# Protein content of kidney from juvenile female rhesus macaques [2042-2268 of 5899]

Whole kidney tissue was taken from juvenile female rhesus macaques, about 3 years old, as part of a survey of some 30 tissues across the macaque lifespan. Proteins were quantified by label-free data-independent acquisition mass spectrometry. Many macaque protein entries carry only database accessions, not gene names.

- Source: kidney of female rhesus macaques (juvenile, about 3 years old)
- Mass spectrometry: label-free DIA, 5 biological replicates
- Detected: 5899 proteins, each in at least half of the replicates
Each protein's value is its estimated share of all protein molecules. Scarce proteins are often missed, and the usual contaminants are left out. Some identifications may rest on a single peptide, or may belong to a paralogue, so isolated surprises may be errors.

Gene or accession	Description	Abundance (ppm)	Found in
EGK_06926	Apolipoprotein A-IV	25	5/5
EGK_00174	DnaJ homolog subfamily C member 11	25	5/5
STRA6	Receptor for retinol uptake STRA6	25	5/5
CHPT1	Cholinephosphotransferase 1	25	5/5
ABLIM1	Actin binding LIM protein 1	25	5/5
BTF3L4	Transcription factor BTF3	25	5/5
EML4	Echinoderm microtubule-associated protein-like 4	25	5/5
TRNT1	CCA tRNA nucleotidyltransferase 1, mitochondrial	25	5/5
SNRNP200	U5 small nuclear ribonucleoprotein 200 kDa helicase	25	5/5
EIF2S2	Eukaryotic translation initiation factor 2 subunit 2	25	5/5
EGK_00297	Protein RCC2	25	5/5
ACIN1	Apoptotic chromatin condensation inducer in the nucleus	25	5/5
F7G8J6		25	5/5
MYO7B	Unconventional myosin-VIIb	25	5/5
NUDT21	Cleavage and polyadenylation specificity factor subunit 5	25	5/5
F6ZD52		25	5/5
ACTR2	Actin-related protein 2	25	5/5
A0A1D5QUE7		25	4/5
LZIC	Protein LZIC	25	5/5
CPNE8	Copine 8	25	5/5
CD2AP	CD2 associated protein	25	5/5
SERPINB1	Leukocyte elastase inhibitor	25	5/5
CYP4F11	Cytochrome P450 family 4 subfamily F member 11	25	5/5
THEM6	Protein THEM6	25	5/5
A0A1D5QGA4		25	5/5
A0A1D5RAI3		25	5/5
DCTN1	Dynactin subunit 1	25	5/5
PCNA	DNA sliding clamp PCNA	25	5/5
A0A1D5QDB6		25	5/5
F1D882	Anti-quaternary epitope monoclonal antibody heavy chain	25	5/5
MTAP	S-methyl-5'-thioadenosine phosphorylase	25	5/5
CSNK2B	Casein kinase II subunit beta	25	5/5
HDGFL3	HDGF like 3	25	5/5
GMDS	GDP-mannose 4,6 dehydratase	25	5/5
MRPL1	Large ribosomal subunit protein uL1m	25	5/5
EGK_13417	Sorting nexin-8	25	5/5
UGGT1	UDP-glucose ceramide glucosyltransferase-like 1	25	5/5
LRCH1	Leucine rich repeats and calponin homology domain containing 1	25	5/5
CDC37	Hsp90 co-chaperone Cdc37	25	5/5
EGK_18912	DNA-dependent protein kinase catalytic subunit	25	5/5
IGFBP4	Insulin-like growth factor-binding protein 4	25	5/5
GAR1	H/ACA ribonucleoprotein complex subunit	25	5/5
NOP56	Nucleolar protein 56	25	5/5
SMU1	WD40 repeat-containing protein SMU1	25	5/5
CPSF6	Cleavage and polyadenylation specificity factor subunit 6	25	5/5
COBLL1	Cordon-bleu WH2 repeat protein like 1	25	5/5
MRPS34	28S ribosomal protein S34, mitochondrial	25	5/5
MOGS	Mannosyl-oligosaccharide glucosidase	25	5/5
TOMM40	Mitochondrial import receptor subunit TOM40 homolog	25	5/5
A0A1D5R2G8		25	5/5
A0A1D5QA53		25	5/5
CDH2	Cadherin-2	25	5/5
RAP2C	Ras-related protein Rap-2	25	5/5
NDST1	N-deacetylase and N-sulfotransferase 1	25	5/5
PIGR	Polymeric immunoglobulin receptor	24	5/5
ENSA	Alpha-endosulfine	24	5/5
NUCB1	Nucleobindin-1	24	5/5
ALDH18A1	Delta-1-pyrroline-5-carboxylate synthase	24	5/5
UBQLN1	Ubiquilin 1	24	5/5
ACTR1B	Actin related protein 1B	24	5/5
FKBP1A	peptidylprolyl isomerase	24	5/5
RHOT2	Mitochondrial Rho GTPase	24	5/5
MPI	Mannose-6-phosphate isomerase	24	5/5
PURB	Purine rich element binding protein B	24	5/5
SBDS	Ribosome maturation protein SBDS	24	5/5
STARD9	StAR-related lipid transfer protein 9	24	5/5
PRPF19	Pre-mRNA-processing factor 19	24	5/5
EEF1E1	Eukaryotic translation elongation factor 1 epsilon-1	24	5/5
A0A1D5RDD4		24	5/5
EIF3A	Eukaryotic translation initiation factor 3 subunit A	24	5/5
CPSF7	Cleavage and polyadenylation specificity factor subunit 7	24	5/5
AIP	peptidylprolyl isomerase	24	5/5
TIMM44	Mitochondrial import inner membrane translocase subunit TIM44	24	5/5
COPS5	COP9 signalosome complex subunit 5	24	5/5
FAM151A	Protein FAM151A	24	5/5
GALNS	N-acetylgalactosamine-6-sulfatase	24	5/5
GCLM	Glutamate--cysteine ligase regulatory subunit	24	5/5
MRPS17	Small ribosomal subunit protein uS17m	24	5/5
A0A1D5RCH0		24	5/5
A0A1D5RE69	NADH dehydrogenase [ubiquinone] 1 beta subcomplex subunit 8, mitochondrial	24	5/5
CHMP4C	Charged multivesicular body protein 4C	24	5/5
UFL1	E3 UFM1-protein ligase 1	24	5/5
SSRP1	FACT complex subunit SSRP1	24	5/5
PDCD11	Protein RRP5 homolog	24	5/5
FAM82A2	Regulator of microtubule dynamics protein 3	24	5/5
ITGA3	Integrin subunit alpha 3	24	5/5
VPS24	Charged multivesicular body protein 3 isoform 1	24	5/5
ARHGAP17	Rho GTPase-activating protein 17	24	5/5
F6XMG6		24	4/5
PRKAA1	5'-AMP-activated protein kinase catalytic subunit alpha-1	24	5/5
TRMT10C	tRNA methyltransferase 10 homolog C	24	5/5
LOC720345	Gamma-glutamyltransferase 5	24	3/5
F7H6A2		24	5/5
SLC5A1	Sodium/glucose cotransporter 1	24	5/5
MRPL14	Large ribosomal subunit protein uL14m	24	5/5
TIMM21	Mitochondrial import inner membrane translocase subunit Tim21	24	5/5
IGFBP7	Insulin-like growth factor-binding protein 7	23	5/5
DPM1	Dolichol-phosphate mannosyltransferase subunit 1	23	5/5
EGK_17110	Arginine--tRNA ligase, cytoplasmic	23	5/5
LRPAP1	LDL receptor related protein associated protein 1	23	5/5
MRPL44	Large ribosomal subunit protein mL44	23	5/5
F7DTM2		23	5/5
MRPL50	Large ribosomal subunit protein mL50	23	5/5
BCS1L	Mitochondrial chaperone BCS1	23	5/5
PREX2	Phosphatidylinositol 3,4,5-trisphosphate-dependent Rac exchanger 2 protein	23	4/5
G7N5V3		23	5/5
KIF13B	Kinesin family member 13B	23	5/5
LOC711174	Large ribosomal subunit protein eL21	23	5/5
A0A1D5QNT4		23	5/5
GUSB	Beta-glucuronidase	23	5/5
DTD1	D-aminoacyl-tRNA deacylase	23	5/5
TARDBP	TAR DNA-binding protein 43	23	5/5
MRPL38	Large ribosomal subunit protein mL38	23	5/5
HGS	Hepatocyte growth factor-regulated tyrosine kinase substrate	23	5/5
A0A1D5Q5J0		23	5/5
CRELD1	protein disulfide-isomerase	23	5/5
F7GV12		23	5/5
ND4	NADH-ubiquinone oxidoreductase chain 4	23	5/5
F7ALX8		23	5/5
ACOT8	Acyl-coenzyme A thioesterase 8	23	5/5
NUDT16L1	Tudor-interacting repair regulator protein	23	5/5
ND1	NADH-ubiquinone oxidoreductase chain 1	23	5/5
F6U3G9		23	5/5
EIF2S3	protein-synthesizing GTPase	23	5/5
ALOX15	Arachidonate 15-lipoxygenase	23	5/5
A0A1D5QJB5		23	5/5
H9FWY4		23	5/5
A0A1D5Q7M1		23	5/5
RBP1	Retinol binding protein 1	23	5/5
RBM39	RNA binding motif protein 39	23	5/5
A0A1D5QB71		23	5/5
VPS4A	Beta-2-syntrophin	23	5/5
EEA1	Early endosome antigen 1	23	5/5
ICAM1	Intercellular adhesion molecule 1	23	5/5
PPM1A	Protein phosphatase 1A	23	5/5
PFDN5	Prefoldin subunit 5	23	5/5
CLNS1A	Methylosome subunit pICln	23	5/5
TMEM135	Transmembrane protein 135	23	5/5
WDFY1	WD repeat and FYVE domain-containing protein 1	23	5/5
LYRM4	LYR motif-containing protein 4 isoform 1	23	5/5
VPS4B	vesicle-fusing ATPase	23	5/5
UBFD1	Ubiquitin domain-containing protein UBFD1	23	5/5
F7H802		23	5/5
EGK_18954	Transcription elongation factor	23	5/5
EGK_00302	Kelch domain containing 7A	23	5/5
PACSIN3	Protein kinase C and casein kinase substrate in neurons 3	23	5/5
EGK_01033	Syntaxin-binding protein 3	23	5/5
ACOT9	Acyl-CoA thioesterase 9	23	5/5
SIRT5	NAD-dependent protein deacylase sirtuin-5, mitochondrial	23	5/5
CRKL	Crk-like protein	23	5/5
PPP5C	Serine/threonine-protein phosphatase	23	5/5
A0A1D5RL54		22	5/5
ANK1	Ankyrin-1	22	5/5
EGK_15255	Iodotyrosine deiodinase 1	22	5/5
F7EFW1	Ectonucleoside triphosphate diphosphohydrolase 1	22	5/5
TMEM198	Transmembrane protein 198	22	5/5
SLC44A2	Choline transporter-like protein	22	5/5
EGK_15253	Monofunctional C1-tetrahydrofolate synthase, mitochondrial	22	5/5
MFN1	Mitofusin 1	22	5/5
CBX1	Chromobox 1	22	5/5
F7EEB8		22	5/5
APOM	Apolipoprotein M	22	5/5
BCAP31	B-cell receptor-associated protein	22	5/5
MTCP1NB	Cx9C motif-containing protein 4	22	5/5
F7HMJ1		22	5/5
A0A1D5Q5I4		22	5/5
SEC14L2	Mitochondrial fission process protein 1	22	5/5
EGK_08760	Amine oxidase	22	5/5
GTF3C4	Ral transcription factor IIIC subunit 4	22	5/5
SLC22A7	Solute carrier family 22 member 7	22	5/5
EGK_00788	Leucine-rich repeat-containing protein 42	22	4/5
F7CDQ0		22	5/5
SAP18	Histone deacetylase complex subunit SAP18	22	5/5
CENPV	Centromere protein V	22	5/5
AKAP12	A-kinase anchoring protein 12	22	5/5
A0A1D5QEL7		22	5/5
ETNPPL	Ethanolamine-phosphate phospho-lyase	22	5/5
A0A1D5R857		22	5/5
IPO7	Importin 7	22	5/5
A0A1D5QBE1		22	5/5
PSMD13	26S proteasome non-ATPase regulatory subunit 13	22	5/5
MAPRE1	Microtubule-associated protein RP/EB family member 1	22	5/5
PDAP1	PDGFA associated protein 1	22	5/5
ACE2	Angiotensin-converting enzyme	22	5/5
MRPL39	Large ribosomal subunit protein mL39	22	5/5
M1ZMN0	aldehyde oxidase	22	5/5
PODN	Podocan	22	3/5
EGK_06335	Very-long-chain 3-oxoacyl-CoA reductase	22	5/5
EGK_07722	Endoplasmic reticulum metallopeptidase 1	22	5/5
SPCS2	Signal peptidase complex subunit 2	22	5/5
CD151	Tetraspanin	22	5/5
ISCU	Iron-sulfur cluster assembly enzyme ISCU	22	5/5
PDXDC1	Pyridoxal-dependent decarboxylase domain-containing protein 1	22	5/5
MYG1	MYG1 exonuclease	22	5/5
CLMN	Calmin	22	5/5
CAV1	Caveolin-1	22	5/5
RNMTL1	RNA methyltransferase-like protein 1	22	5/5
F7FG46	Thioredoxin domain-containing protein 12	22	5/5
A0A1D5R3L5		22	5/5
EFL1	Elongation factor like GTPase 1	22	5/5
WASHC5	WASH complex subunit 5	22	5/5
PEX14	Peroxisomal membrane protein PEX14	22	5/5
ACSF3	Malonate--CoA ligase ACSF3, mitochondrial	22	5/5
EGK_12538	ATP-binding cassette sub-family C member 6	22	5/5
F6RY62		22	5/5
PAOX	Peroxisomal N(1)-acetyl-spermine/spermidine oxidase	22	5/5
A0A1D5R044		22	5/5
NDUFA1	NADH dehydrogenase [ubiquinone] 1 alpha subcomplex subunit 1	22	5/5
APCS	Pentraxin family member	22	5/5
ATPAF1	ATP synthase mitochondrial F1 complex assembly factor 1 isoform 1	22	5/5
F6XD71		22	5/5
A0A1D5RGM3		22	5/5
EGK_21453	Ig-like domain-containing protein	21	5/5
A0A1D5R167		21	5/5
NDUFAF3	NADH dehydrogenase [ubiquinone] 1 alpha subcomplex assembly factor 3	21	5/5
CTSH	Pro-cathepsin H	21	5/5
PITRM1	Presequence protease, mitochondrial	21	5/5
SNX17	Sorting nexin-17	21	5/5
PPP3CA	Serine/threonine-protein phosphatase	21	5/5
TSN	Translin	21	5/5
F6Y2P2		21	5/5
TIAL1	TIA1 cytotoxic granule associated RNA binding protein like 1	21	5/5
PREB	Prolactin regulatory element-binding protein	21	5/5
HS1BP3	HCLS1-binding protein 3	21	5/5
AFDN	Afadin	21	5/5
SNX4	Sorting nexin-4	21	5/5
PYGM	Alpha-1,4 glucan phosphorylase	21	5/5